== VTA1 Vesicle trafficking 1, Canis lupus ==

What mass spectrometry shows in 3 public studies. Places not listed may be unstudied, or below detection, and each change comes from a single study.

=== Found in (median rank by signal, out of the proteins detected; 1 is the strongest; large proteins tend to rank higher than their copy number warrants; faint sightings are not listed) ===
  endothelial colony-forming cells [rank 2400 of 7200 (1 study)]

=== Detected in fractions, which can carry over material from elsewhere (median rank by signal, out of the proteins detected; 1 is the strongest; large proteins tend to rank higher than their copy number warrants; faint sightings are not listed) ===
  dog uterine stromal cells, extracellular vesicles [rank 250 of 2200 (1 study)]

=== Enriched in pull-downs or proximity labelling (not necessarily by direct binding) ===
  Pals1-APEX2-EGFP with H2O2 (0 min) vs no-peroxide control, in streptavidin pull-downs of APEX2 proximity-labelled proteins from MDCK-II cells: quantified only in Pals1 0 min (n=3)